Clostridioides difficile Transcriptional regulator, TPR family (CD630_36680)

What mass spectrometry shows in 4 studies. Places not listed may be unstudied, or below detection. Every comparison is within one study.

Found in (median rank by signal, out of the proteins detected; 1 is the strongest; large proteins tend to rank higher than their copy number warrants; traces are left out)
cultured cells (Clostridioides difficile with Agathobacter rectalis)	#420 of 1700 (1 study)
cultured cells	#460 of 1600 (3 studies, 460 to 650)

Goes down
spores of Clostridioides difficile 630 vs vegetative cells of Clostridioides difficile 630 grown in culture | spores vs vegetative cells | 10x (n=3)